**Stool polar metabolites in humans on a fiber-free enteral formula versus an omnivore diet**

Healthy omnivores were randomly assigned either to a controlled omnivore diet or to a fiber-free enteral nutrition formula (Modulen IBD) of similar macronutrient composition. Both groups lived in an inpatient unit and received oral vancomycin and neomycin plus a polyethylene glycol bowel purge partway through the study. Daily stool samples were profiled by HILIC–mass spectrometry in positive mode and combined per volunteer.

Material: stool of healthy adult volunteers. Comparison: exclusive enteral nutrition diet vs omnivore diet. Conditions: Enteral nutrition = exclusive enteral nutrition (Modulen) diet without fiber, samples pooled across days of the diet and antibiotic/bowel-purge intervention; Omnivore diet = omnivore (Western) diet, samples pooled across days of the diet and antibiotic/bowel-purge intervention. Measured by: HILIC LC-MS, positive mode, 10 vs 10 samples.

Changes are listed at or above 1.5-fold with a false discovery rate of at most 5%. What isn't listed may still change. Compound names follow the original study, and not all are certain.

Of 190 compounds tested, 44 were higher and 38 lower in “Enteral nutrition” than in “Omnivore diet”.

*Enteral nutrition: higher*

| compound | fold |
| --- | --- |
| CAR 9:0 | 14-fold |
| Asparagine | 12-fold |
| CAR 10:0 | 7.9-fold |
| Uric acid | 7.4-fold |
| Gly-Gly | 6.8-fold |
| LPC 16:1 | 5.5-fold |
| LPC 18:3 | 5.3-fold |
| CAR 16:0 | 5-fold |
| Methyl N-methylanthranilate | 4.2-fold |
| LPC 14:0 | 3.8-fold |
| Histidine | 3.8-fold |
| Bilirubin | 3.7-fold |
| LPC 20:1 | 3.4-fold |
| Lysine | 3.4-fold |
| CAR 14:0 | 3-fold |
| Ornithine | 2.9-fold |
| Tryptophan | 2.8-fold |
| LPC 20:3 | 2.8-fold |
| CAR 12:0 | 2.7-fold |
| LPC 16:0 | 2.5-fold |
| Proline | 2.4-fold |
| LPE 18:0 | 2.3-fold |
| Phenylalanine | 2.2-fold |
| LPC 18:1 | 2.2-fold |
| Tyrosine | 2.1-fold |
| CAR 18:0 | 2.1-fold |
| Glutamine | 2.1-fold |
| Glycine | 2-fold |
| Leucine | 2-fold |
| Threonine | 2-fold |
| Isoleucine | 2-fold |
| LPC 18:0 | 1.9-fold |
| 2-Methylguanosine | 1.9-fold |
| Glutamic acid | 1.9-fold |
| Betaine | 1.8-fold |
| Alanine | 1.8-fold |
| Acetaminophen | 1.8-fold |
| Biliverdin | 1.7-fold |
| Arginine | 1.7-fold |
| Sphinganine | 1.7-fold |
| Methionine | 1.6-fold |
| Serine | 1.6-fold |
| Sphingosine | 1.6-fold |
| N-Oleoyl glycine | 1.6-fold |

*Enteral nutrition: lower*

| name | fold |
| --- | --- |
| Ectoine | 14-fold |
| CAR 4:0;O | 12-fold |
| 3-Methylhistidine | 10-fold |
| Ureidopropionic acid | 7.6-fold |
| Trigonelline | 7.4-fold |
| N-Acetylhistamine | 7-fold |
| Imidazolepropionic acid | 6.6-fold |
| Methylimidazoleacetic acid | 6.3-fold |
| Anserine | 5.8-fold |
| Urobilin | 5.1-fold |
| 3-Dehydroxycarnitine | 4.9-fold |
| N-Methylproline | 4.6-fold |
| Hydroxyproline | 4.3-fold |
| Nicotinic acid | 3.9-fold |
| 5-Methylcytosine | 3.6-fold |
| Histidinol | 3.4-fold |
| Hypoxanthine | 3.1-fold |
| CAR DC3:0(2Me) | 2.7-fold |
| Histamine | 2.6-fold |
| N-Acetylgalactosamine | 2.5-fold |
| Ala-Ala | 2.5-fold |
| CAR 5:0 | 2.5-fold |
| N6-Acetyllysine | 2.4-fold |
| Piperine | 2.4-fold |
| N1,N12-Diacetylspermine | 2.4-fold |
| Pipecolic acid | 2.3-fold |
| Deoxycytidine | 2.3-fold |
| N6,N6,N6-Trimethyllysine | 2.2-fold |
| Pterin | 2.2-fold |
| Xanthine | 2.2-fold |
| Thymidine | 2.2-fold |
| 6,8-Dihydroxypurine | 2-fold |
| N-Acetylarginine | 1.9-fold |
| N-Acetyltryptophan | 1.8-fold |
| 4-Hydroxy-3-methylacetophenone | 1.8-fold |
| N1-Acetylspermidine | 1.6-fold |
| 2'-O-Methyladenosine | 1.6-fold |
| N-Monomethylarginine | 1.5-fold |

Meat-derived compounds such as anserine and 3-methylhistidine are lower on the formula, as are methylimidazoleacetic acid, a histamine metabolite, and the microbial histidine product imidazolepropionic acid. Free amino acids, medium- and long-chain acylcarnitines and lysophosphatidylcholines are higher, which suggests more undigested or unabsorbed nutrients from the formula reaching the stool.